Title: Caenorhabditis elegans C16A3.5 NADH dehydrogenase [ubiquinone] 1 beta subcomplex subunit 9

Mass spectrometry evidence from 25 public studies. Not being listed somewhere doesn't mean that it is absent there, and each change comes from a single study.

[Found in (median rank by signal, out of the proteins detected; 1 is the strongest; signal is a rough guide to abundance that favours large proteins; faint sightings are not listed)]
- whole organism — #520 of 4100 (6 studies, 390 to 1400)
- whole body — #640 of 5100 (5 studies, 580 to 990)
- larva — #570 of 3300 (1 study)
- dauer larva — #560 of 3100 (1 study)
- whole animal — #840 of 4700 (4 studies, 690 to 1200)
- intestine — #590 of 2100 (1 study)
- L4 larva — #590 of 1700 (1 study)
- young adult — #1000 of 4900 (3 studies, 660 to 1100)
- gonad — #760 of 2500 (1 study)
- adult worm — #960 of 2100 (1 study)
- whole worm — #920 of 1400 (1 study)

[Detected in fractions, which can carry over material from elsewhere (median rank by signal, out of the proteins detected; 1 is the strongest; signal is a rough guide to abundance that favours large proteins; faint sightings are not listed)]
- whole animal, polysomes — #300 of 2900 (1 study)
- whole animal, insoluble fraction — #820 of 3900 (1 study)

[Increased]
- whole adult C. elegans worms | daf-2(e1370) vs wild type, both at day 15 of adulthood | 1.9-fold (n=4)
- whole day 5 adult Caenorhabditis elegans worms | rpn-6 RNAi vs empty vector RNAi | 2-fold (n=3)

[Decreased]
- soluble fraction of lysate from non-synchronized hsp-17 deletion Caenorhabditis elegans heated at 37 °C | added Sip1 vs no added chaperone | 1.5-fold (n=4)
- whole adult C. elegans worms | day 5 vs day 1 of adulthood, wild type | 1.9-fold (n=4)
- whole adult C. elegans worms | day 15 vs day 1 of adulthood, wild type | 2.1-fold (n=4)

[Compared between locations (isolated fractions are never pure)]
- Caenorhabditis elegans | gonad vs intestine, single-worm tissue | 1.8-fold lower (n=6)
- Caenorhabditis elegans | gonad vs intestine, tissue pooled from five worms | 3-fold lower (n=4)